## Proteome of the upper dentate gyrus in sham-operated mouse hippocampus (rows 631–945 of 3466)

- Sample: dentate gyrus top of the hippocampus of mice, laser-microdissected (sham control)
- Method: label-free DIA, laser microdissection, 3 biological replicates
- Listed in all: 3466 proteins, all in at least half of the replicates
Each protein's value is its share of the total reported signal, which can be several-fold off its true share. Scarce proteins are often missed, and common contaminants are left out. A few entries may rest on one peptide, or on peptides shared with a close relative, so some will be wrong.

gene	share (%)	found in
Slc30a3	0.025	3/3
Dbn1	0.025	3/3
Aldh2	0.025	3/3
Psmc4	0.025	3/3
Rala	0.025	3/3
Homer1	0.025	3/3
Gsk3b	0.025	3/3
Psma7	0.025	3/3
Aars1	0.025	3/3
Mt-Cyb	0.025	3/3
Pitpnm2	0.025	3/3
Rgs7	0.025	3/3
Psma5	0.025	3/3
Olfm1	0.025	3/3
Ddx5	0.025	3/3
Cct4	0.025	3/3
Alb	0.025	3/3
Septin11	0.025	3/3
Rpl31	0.025	3/3
Cap1	0.025	3/3
Ndufb7	0.024	3/3
Gabarapl2	0.024	3/3
Dars1	0.024	3/3
Echs1	0.024	3/3
Hnrnpul2	0.024	3/3
Camk2g	0.024	3/3
Canx	0.024	3/3
Opa1	0.024	3/3
Sh3bgrl	0.024	3/3
Vapa	0.024	3/3
Hnrnpm	0.024	3/3
Cox7c	0.024	2/3
Ndufa8	0.024	3/3
Apoe	0.024	3/3
Iars2	0.024	3/3
Acot1	0.024	3/3
Rps17	0.024	3/3
Sfxn1	0.024	3/3
Grhpr	0.024	3/3
Dctn2	0.024	3/3
Rhot1	0.024	3/3
Hadha	0.024	3/3
Cspg5	0.023	3/3
Fabp7	0.023	3/3
Dpysl3	0.023	3/3
Ppp1r9b	0.023	3/3
Ppp3r1	0.023	3/3
Ctnna2	0.023	3/3
Gls	0.023	3/3
Nbea	0.023	3/3
Ppid	0.023	3/3
Oxct1	0.023	3/3
Etfa	0.023	3/3
Pgrmc2	0.023	3/3
Gabra1	0.023	3/3
Ap3b2	0.023	3/3
Sfxn5	0.023	3/3
Gpr158	0.023	3/3
Myh9	0.023	3/3
Gap43	0.023	3/3
Vcan	0.023	3/3
Rps27	0.023	3/3
Cmpk1	0.023	3/3
Dynlrb1	0.023	3/3
Hp1bp3	0.023	3/3
Timm10	0.023	3/3
Mal2	0.023	3/3
Brk1	0.022	3/3
Ak1	0.022	3/3
Plpp3	0.022	3/3
Pcmt1	0.022	3/3
Aldh9a1	0.022	3/3
Efhd2	0.022	3/3
Ube2d3/Ube2d2	0.022	3/3
Mras	0.022	3/3
Ndrg3	0.022	3/3
Get3	0.022	3/3
Coro1c	0.022	3/3
Tmod2	0.022	3/3
Rpl30	0.022	3/3
Gprin1	0.022	3/3
Son	0.022	2/3
Ganab	0.022	3/3
Snx12	0.022	3/3
Rps15a	0.022	3/3
Eloc	0.022	3/3
Sgta	0.022	3/3
Rps5	0.021	3/3
Madd	0.021	3/3
Gnas	0.021	3/3
Ndufb8	0.021	3/3
Rasal1	0.021	3/3
Rps11	0.021	3/3
Ogt	0.021	3/3
Ppp2r2a	0.021	3/3
Lmna	0.021	3/3
Rpl11	0.021	3/3
Nebl	0.021	3/3
Praf2	0.021	3/3
Kalrn	0.021	3/3
P4hb	0.021	3/3
Pdxk	0.021	3/3
Rpl26	0.021	3/3
Pfkp	0.021	3/3
Cds2	0.021	3/3
Hprt1	0.021	3/3
Anxa7	0.021	3/3
Hars1	0.021	3/3
Tppp	0.021	3/3
Pdcd6ip	0.021	3/3
U2af1	0.021	3/3
Shisa6	0.021	3/3
Strip1	0.02	3/3
Ptprs	0.02	3/3
Rpl5	0.02	3/3
Cops7a	0.02	3/3
Hexb	0.02	3/3
Lgalsl	0.02	3/3
Afg3l2	0.02	3/3
Cadm4	0.02	3/3
Nap1l4	0.02	3/3
Atp6v1g2	0.02	3/3
Nudt21	0.02	3/3
Akr1a1	0.02	3/3
Psmb5	0.02	3/3
Cadm3	0.02	3/3
Arl6ip5	0.02	3/3
Hpcal4	0.02	3/3
Dmtn	0.02	3/3
Gdap1l1	0.02	3/3
Actn4	0.02	3/3
Ddx41	0.02	3/3
Atp1b2	0.02	3/3
Rpl35a	0.02	3/3
Coro2b	0.02	3/3
Ppp1r7	0.02	3/3
Hsph1	0.02	3/3
Epb41l2	0.02	3/3
Myh14	0.02	3/3
Lingo1	0.02	3/3
Prkce	0.02	3/3
Rab6a	0.02	3/3
Wdr7	0.02	3/3
Rpl23	0.02	3/3
Me2	0.02	3/3
Wasl	0.02	3/3
Ppfia3	0.02	3/3
Nlgn3	0.02	3/3
Grm1	0.02	3/3
Slc12a6	0.02	3/3
Gps1	0.019	3/3
Gnai3	0.019	3/3
Dynll2	0.019	3/3
Hmgb1	0.019	3/3
Psip1	0.019	3/3
Grm5	0.019	3/3
Epm2aip1	0.019	3/3
Cyb5r3	0.019	3/3
Ralb	0.019	3/3
Kctd4	0.019	3/3
Tst	0.019	3/3
Acsl6	0.019	3/3
Rack1	0.019	3/3
Nono	0.019	3/3
Mapre1	0.019	3/3
Erh	0.019	3/3
Trappc3	0.019	3/3
Map1lc3b	0.019	3/3
Acan	0.019	3/3
Cttnbp2	0.019	3/3
Pip5k1c	0.019	3/3
Grin2b	0.019	3/3
Pls3	0.019	3/3
Qdpr	0.019	3/3
Lancl2	0.019	3/3
Ppm1e	0.019	3/3
Rps19	0.019	3/3
Rufy3	0.019	3/3
Pgam2	0.019	3/3
Atic	0.019	3/3
Ak3	0.019	3/3
Esd	0.019	3/3
Gnaz	0.019	3/3
Nrn1	0.019	3/3
Gng2	0.019	3/3
Psmc1	0.019	3/3
Pspc1	0.018	3/3
Elmod1	0.018	3/3
Vdac3	0.018	3/3
Tomm70	0.018	3/3
Me3	0.018	3/3
Acin1	0.018	3/3
Src	0.018	3/3
Ezr	0.018	3/3
Grpel1	0.018	3/3
Nmt1	0.018	3/3
Dpp6	0.018	3/3
Rps3a	0.018	3/3
Slc25a18	0.018	3/3
Mthfd1	0.018	3/3
Prps1	0.018	3/3
Psmc2	0.018	3/3
Marcks	0.018	3/3
Pde1b	0.018	3/3
Btbd17	0.018	3/3
Gpd1l	0.018	3/3
Gsto1	0.018	3/3
St13	0.018	3/3
Hnrnpd	0.018	3/3
Lyrm4	0.018	3/3
Cenpv	0.018	3/3
Celf2	0.018	3/3
Ccsap	0.018	3/3
Ube2i	0.018	3/3
Homer3	0.018	3/3
Kcna1	0.018	3/3
Me1	0.018	3/3
Lrp1	0.018	3/3
Ctsd	0.018	3/3
Cdc42bpg	0.018	3/3
Gss	0.018	3/3
Pip4k2b	0.017	3/3
Dlgap1	0.017	3/3
H2bc26/H2bu2	0.017	3/3
Pafah1b2	0.017	3/3
Fau	0.017	3/3
Agap3	0.017	3/3
Psmd3	0.017	3/3
Slc32a1	0.017	3/3
Snx27	0.017	3/3
Ppp1ca	0.017	3/3
Flot1	0.017	3/3
S100a13	0.017	3/3
Dynlt3	0.017	3/3
Mtch1	0.017	3/3
Ppme1	0.017	3/3
Gng12	0.017	3/3
Sbf1	0.017	3/3
Plppr4	0.017	3/3
Ddb1	0.017	3/3
Grm2	0.017	3/3
Psma2	0.017	3/3
Map6d1	0.017	3/3
Ppib	0.017	3/3
Psmb3	0.017	3/3
Slc38a3	0.017	3/3
Eif4a3	0.017	3/3
Ncam2	0.017	3/3
Rps8	0.017	3/3
Rbmxl1	0.017	3/3
Nutf2	0.017	3/3
Rab18	0.017	3/3
Pld3	0.017	3/3
Gabbr1	0.017	3/3
Abhd10	0.017	3/3
Hspa2	0.017	3/3
Prnp	0.017	3/3
Rtcb	0.017	3/3
Snrpd3	0.017	3/3
Ahcy	0.017	3/3
Rtn3	0.016	3/3
Fkbp2	0.016	3/3
Nckipsd	0.016	3/3
Prkar2a	0.016	3/3
Prkar2b	0.016	3/3
Mink1	0.016	3/3
C1qbp	0.016	3/3
Rpl28	0.016	3/3
Acadl	0.016	3/3
Rad23b	0.016	3/3
Sars1	0.016	3/3
Tars1	0.016	3/3
Tmem11	0.016	3/3
Arf4	0.016	3/3
Rtn1	0.016	3/3
Flot2	0.016	3/3
Snu13	0.016	3/3
Sar1a/Sar1b	0.016	3/3
Rpl24	0.016	3/3
Ptpn11	0.016	3/3
Arhgdia	0.016	3/3
Pak1	0.016	3/3
Rabggta	0.016	3/3
Ppm1a	0.016	3/3
Ctnnd2	0.016	3/3
Hras	0.016	3/3
Rpl27	0.016	3/3
Tubb4a	0.016	3/3
Bcat1	0.016	3/3
Ndufa12	0.016	3/3
Rock2	0.016	3/3
Rras	0.016	3/3
Pkp4	0.016	3/3
Kcnab2	0.016	3/3
Cops6	0.016	3/3
Hdgf	0.016	3/3
Marcksl1	0.016	3/3
Kcnq2	0.016	3/3
Pdcd10	0.016	3/3
Hint2	0.016	3/3
Txnrd1	0.016	3/3
Rps20	0.016	3/3
Mgst3	0.015	3/3
Rpl17	0.015	3/3
Srm	0.015	3/3
Septin6	0.015	3/3
Mtnd4	0.015	3/3
Mgll	0.015	3/3
Rab35	0.015	3/3
Ddx3x	0.015	3/3
Psmd5	0.015	3/3
Set	0.015	3/3
Psmd13	0.015	3/3
Csrp1	0.015	3/3
Kiaa0513	0.015	3/3